## Mytilus galloprovincialis MGAL_10B044516 Small ribosomal subunit protein eS19

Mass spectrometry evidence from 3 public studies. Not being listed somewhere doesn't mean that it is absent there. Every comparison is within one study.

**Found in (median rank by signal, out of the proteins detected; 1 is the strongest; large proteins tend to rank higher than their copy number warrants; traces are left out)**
gill: no. 330 of 3600 (1 study)
oocytes: no. 290 of 2700 (1 study)
hemocytes: no. 280 of 1100 (1 study)